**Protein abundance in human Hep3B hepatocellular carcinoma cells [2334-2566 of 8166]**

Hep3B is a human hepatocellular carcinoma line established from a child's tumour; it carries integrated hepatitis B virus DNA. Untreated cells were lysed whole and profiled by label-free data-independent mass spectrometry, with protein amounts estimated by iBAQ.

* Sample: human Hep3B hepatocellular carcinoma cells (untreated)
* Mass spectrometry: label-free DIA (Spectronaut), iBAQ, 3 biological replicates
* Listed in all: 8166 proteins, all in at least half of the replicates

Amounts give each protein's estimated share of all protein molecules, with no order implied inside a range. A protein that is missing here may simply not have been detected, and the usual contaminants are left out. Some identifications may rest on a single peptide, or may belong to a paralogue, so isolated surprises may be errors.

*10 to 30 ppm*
Alpha- and gamma-adaptin-binding protein p34 (AAGAB); Protein AAR2 homolog (AAR2); Putative protein-lysine deacylase ABHD14B (ABHD14B); Abl interactor 1 (ABI1); Disintegrin and metalloproteinase domain-containing protein 10 (ADAM10); Arf-GAP domain and FG repeat-containing protein 2 (AGFG2); Methylmalonate-semialdehyde/malonate-semialdehyde dehydrogenase [acylating], mitochondrial (ALDH6A1); N-acetylglucosamine-6-phosphate deacetylase (AMDHD2); Anaphase-promoting complex subunit 7 (ANAPC7); AP-1 complex subunit gamma-1 (AP1G1); AP-2 complex subunit alpha-2 (AP2A2); Arfaptin-2 (ARFIP2); Rho GTPase-activating protein 17 (ARHGAP17); Damage-control phosphatase ARMT1 (ARMT1); Histone chaperone ASF1B (ASF1B).
Autophagy protein 5 (ATG5); V-type proton ATPase 16 kDa proteolipid subunit c (ATP6V0C); V-type proton ATPase subunit F (ATP6V1F); Breast cancer anti-estrogen resistance protein 1 (BCAR1); Dehydrogenase/reductase SDR family member 6 (BDH2); Splicing factor C9orf78 (C9orf78); Calmodulin-regulated spectrin-associated protein 3 (CAMSAP3); Histone-arginine methyltransferase CARM1 (CARM1); Caveolae-associated protein 1 (CAVIN1); Carbonyl reductase [NADPH] 3 (CBR3); Coiled-coil domain-containing protein 106 (CCDC106); G2/mitotic-specific cyclin-B1 (CCNB1); Cell division cycle-associated protein 3 (CDCA3); Cyclin-dependent kinase 5 (CDK5); CDK5 regulatory subunit-associated protein 3 (CDK5RAP3).
Cyclin-dependent kinase inhibitor 1C (CDKN1C); Centrin-2 (CETN2); CGG triplet repeat-binding protein 1 (CGGBP1); Chitinase domain-containing protein 1 (CHID1); Putative lipid scramblase CLPTM1 (CLPTM1); COX assembly mitochondrial protein 2 homolog (CMC2); Protein cornichon homolog 4 (CNIH4); CCR4-NOT transcription complex subunit 1 (CNOT1); CCR4-NOT transcription complex subunit 2 (CNOT2); Protein canopy homolog 3 (CNPY3); Protein canopy homolog 4 (CNPY4); Cytochrome c oxidase assembly factor 7 (COA7); Coilin (COIL); Collagen alpha-1(XVIII) chain (COL18A1); COMM domain-containing protein 2 (COMMD2).
Cleavage and polyadenylation specificity factor subunit 1 (CPSF1); Carnitine O-palmitoyltransferase 2, mitochondrial (CPT2); Cleavage stimulation factor subunit 3 (CSTF3); Sterol 26-hydroxylase, mitochondrial (CYP27A1); DDB1- and CUL4-associated factor 13 (DCAF13); m7GpppX diphosphatase (DCPS); Deoxycytidylate deaminase (DCTD); Dynactin subunit 4 (DCTN4); Dynactin subunit 5 (DCTN5); Dehydrogenase/reductase SDR family member 7B (DHRS7B); ATP-dependent RNA helicase DHX30 (DHX30); Disks large homolog 1 (DLG1); DnaJ homolog subfamily C member 11 (DNAJC11); Deoxyribonuclease-2-alpha (DNASE2); Dihydropyrimidinase-related protein 5 (DPYSL5).
Dual specificity protein phosphatase 12 (DUSP12); Dual specificity protein phosphatase 22 (DUSP22); Cytoplasmic dynein 1 light intermediate chain 2 (DYNC1LI2); Dynein light chain 2, cytoplasmic (DYNLL2); Enhancer of mRNA-decapping protein 3 (EDC3); Translation initiation factor eIF2B subunit beta (EIF2B2); Translation initiation factor eIF2B subunit delta (EIF2B4); ELMO domain-containing protein 2 (ELMOD2); Elongator complex protein 1 (ELP1); ER membrane protein complex subunit 1 (EMC1); ER membrane protein complex subunit 4 (EMC4); ETS domain-containing transcription factor ERF (ERF); Endoplasmic reticulum metallopeptidase 1 (ERMP1); Four and a half LIM domains protein 3 (FHL3); FAD synthase (FLAD1).
Fructosamine-3-kinase (FN3K); pre-rRNA 2'-O-ribose RNA methyltransferase FTSJ3 (FTSJ3); UDP-glucose 4-epimerase (GALE); Vitamin K-dependent gamma-carboxylase (GGCX); Geranylgeranyl pyrophosphate synthase (GGPS1); Growth hormone-inducible transmembrane protein (GHITM); Glucose-induced degradation protein 8 homolog (GID8); Beta-galactosidase (GLB1); Golgi apparatus protein 1 (GLG1); Glutaredoxin-related protein 5, mitochondrial (GLRX5); Bifunctional UDP-N-acetylglucosamine 2-epimerase/N-acetylmannosamine kinase (GNE); Phospholipid hydroperoxide glutathione peroxidase GPX4 (GPX4); Glutathione peroxidase 7 (GPX7); General transcription factor IIF subunit 1 (GTF2F1); HBS1-like protein (HBS1L).
Holocytochrome c-type synthase (HCCS); Heme-binding protein 2 (HEBP2); 3-hydroxyisobutyryl-CoA hydrolase, mitochondrial (HIBCH); Hexokinase-1 (HK1); Putative heat shock protein HSP 90-beta 4 (HSP90AB4P); Heat shock 70 kDa protein 14 (HSPA14); Cation-independent mannose-6-phosphate receptor (IGF2R); Iron-responsive element-binding protein 2 (IREB2); Interferon regulatory factor 3 (IRF3); Protein jagunal homolog 1 (JAGN1); Lysine-specific demethylase 2A (KDM2A); Kinesin-like protein KIF22 (KIF22); Kinesin-like protein KIFC1 (KIFC1); Laminin subunit beta-1 (LAMB1); DNA ligase 3 (LIG3).
Leucine-rich repeat-containing protein 57 (LRRC57); Leucine-rich repeat flightless-interacting protein 1 (LRRFIP1); Lipolysis-stimulated lipoprotein receptor (LSR); Dual specificity mitogen-activated protein kinase kinase 3 (MAP2K3); Ensconsin (MAP7); NAD-dependent malic enzyme, mitochondrial (ME2); Methionine aminopeptidase 2 (METAP2); Mitochondrial genome maintenance exonuclease 1 (MGME1); Methylated-DNA--protein-cysteine methyltransferase (MGMT); Migration and invasion enhancer 1 (MIEN1); Mitochondrial intermediate peptidase (MIPEP); Double-strand break repair protein MRE11 (MRE11); Large ribosomal subunit protein bL21m (MRPL21); Large ribosomal subunit protein bL27m (MRPL27); Large ribosomal subunit protein bL28m (MRPL28).
Large ribosomal subunit protein bL34m (MRPL34); Large ribosomal subunit protein mL44 (MRPL44); Large ribosomal subunit protein bL9m (MRPL9); Small ribosomal subunit protein uS11m (MRPS11); Small ribosomal subunit protein uS2m (MRPS2); Small ribosomal subunit protein mS26 (MRPS26); Small ribosomal subunit protein uS9m (MRPS9); Monofunctional C1-tetrahydrofolate synthase, mitochondrial (MTHFD1L); Metaxin-1 (MTX1); Mevalonate kinase (MVK); Myeloid-associated differentiation marker (MYADM); Probable N-acetyltransferase 14 (NAT14); Nuclear cap-binding protein subunit 1 (NCBP1); Nicastrin (NCSTN); NADH dehydrogenase [ubiquinone] 1 alpha subcomplex subunit 10, mitochondrial (NDUFA10).
NADH dehydrogenase [ubiquinone] iron-sulfur protein 6, mitochondrial (NDUFS6); Nuclear factor NF-kappa-B p100 subunit (NFKB2); Protein NipSnap homolog 3A (NIPSNAP3A); Nucleoside diphosphate kinase 3 (NME3); Nucleolar complex protein 2 homolog (NOC2L); Nucleolar and coiled-body phosphoprotein 1 (NOLC1); Ribosome biogenesis protein NOP53 (NOP53); GTPase NRas (NRAS); Occludin (OCLN); UDP-N-acetylglucosamine--peptide N-acetylglucosaminyltransferase 110 kDa subunit (OGT); Prolyl 4-hydroxylase subunit alpha-1 (P4HA1); Bifunctional 3'-phosphoadenosine 5'-phosphosulfate synthase 2 (PAPSS2); Partitioning defective 6 homolog beta (PARD6B); Protein PAXX (PAXX); Protein PBDC1 (PBDC1).
PDZ domain-containing protein 11 (PDZD11); Pyroglutamyl-peptidase 1 (PGPEP1); Pleckstrin homology-like domain family A member 2 (PHLDA2); Phosphatidylinositol 5-phosphate 4-kinase type-2 alpha (PIP4K2A); Phosphatidylinositol 5-phosphate 4-kinase type-2 gamma (PIP4K2C); Plakophilin-2 (PKP2); Procollagen-lysine,2-oxoglutarate 5-dioxygenase 2 (PLOD2); RNA-binding protein PNO1 (PNO1); DNA-directed RNA polymerase II subunit RPB1 (POLR2A); DNA-directed RNA polymerase II subunit RPB9 (POLR2I); Protein phosphatase 1A (PPM1A); Protein phosphatase 1B (PPM1B); Protein phosphatase methylesterase 1 (PPME1); RelA-associated inhibitor (PPP1R13L); Serine/threonine-protein phosphatase 2A 56 kDa regulatory subunit epsilon isoform (PPP2R5E).
5'-AMP-activated protein kinase catalytic subunit alpha-1 (PRKAA1); Pre-mRNA-splicing factor 38A (PRPF38A); Prosaposin (PSAP); Proteasome assembly chaperone 3 (PSMG3); Prostaglandin reductase 2 (PTGR2); Focal adhesion kinase 1 (PTK2); Protein tyrosine phosphatase type IVA 1 (PTP4A1); Periodic tryptophan protein 1 homolog (PWP1); Pyrroline-5-carboxylate reductase 1, mitochondrial (PYCR1); Uncharacterized protein FLJ45252 (Q6ZSR9); Ras-related protein Rab-35 (RAB35); Ras-related protein Rab-8B (RAB8B); RNA-binding protein 47 (RBM47); Retinol dehydrogenase 13 (RDH13); Regulator of microtubule dynamics protein 1 (RMDN1).
mRNA cap guanine-N(7) methyltransferase (RNMT); Putative ribosomal protein uL10-like (RPLP0P6); Retrotransposon Gag-like protein 8C (RTL8C); Runt-related transcription factor 2 (RUNX2); Protein scribble homolog (SCRIB); Stromal cell-derived factor 2-like protein 1 (SDF2L1); 45 kDa calcium-binding protein (SDF4); Protein transport protein Sec24A (SEC24A); Protein transport protein Sec24D (SEC24D); Selenide, water dikinase 2 (SEPHS2); Mitochondrial carnitine/acylcarnitine carrier protein (SLC25A20); SWI/SNF-related matrix-associated actin-dependent regulator of chromatin subfamily E member 1 (SMARCE1); Sorting nexin-27 (SNX27); Sperm-associated antigen 7 (SPAG7); Kinetochore protein Spc24 (SPC24).
Spindlin-1 (SPIN1); Kunitz-type protease inhibitor 1 (SPINT1); Signal recognition particle 19 kDa protein (SRP19); Double-stranded RNA-binding protein Staufen homolog 2 (STAU2); Striatin-3 (STRN3); Syntaxin-3 (STX3); Syntaxin-binding protein 2 (STXBP2); Succinate--CoA ligase [ADP-forming] subunit beta, mitochondrial (SUCLA2); Switch-associated protein 70 (SWAP70); Synapse-associated protein 1 (SYAP1); Synaptophysin-like protein 1 (SYPL1); Translational activator of cytochrome c oxidase 1 (TACO1); Threonine--tRNA ligase 2, cytoplasmic (TARS3); F-box-like/WD repeat-containing protein TBL1XR1 (TBL1XR1); THO complex subunit 1 (THOC1).
THO complex subunit 6 (THOC6); Thymocyte nuclear protein 1 (THYN1); Transmembrane emp24 domain-containing protein 7 (TMED7); Transmembrane protein 106B (TMEM106B); Transmembrane protein 11, mitochondrial (TMEM11); 182 kDa tankyrase-1-binding protein (TNKS1BP1); Mitochondrial import receptor subunit TOM5 homolog (TOMM5); Trafficking protein particle complex subunit 4 (TRAPPC4); UBX domain-containing protein 6 (UBXN6); UBX domain-containing protein 7 (UBXN7); Ubiquinol-cytochrome c reductase complex assembly factor 2 (UQCC2); Utrophin (UTRN); Vesicle-associated membrane protein 3 (VAMP3); Vacuolar ATPase assembly integral membrane protein VMA21 (VMA21); Actin-binding protein WASF2 (WASF2).
WW domain-binding protein 2 (WBP2); WD repeat domain phosphoinositide-interacting protein 2 (WIPI2); Pre-mRNA-splicing factor SYF1 (XAB2); Tyrosine--tRNA ligase, mitochondrial (YARS2); Threonylcarbamoyl-AMP synthase (YRDC); Zinc finger CCCH domain-containing protein 14 (ZC3H14); Zinc finger protein 593 (ZNF593); Zinc finger protein ZPR1 (ZPR1).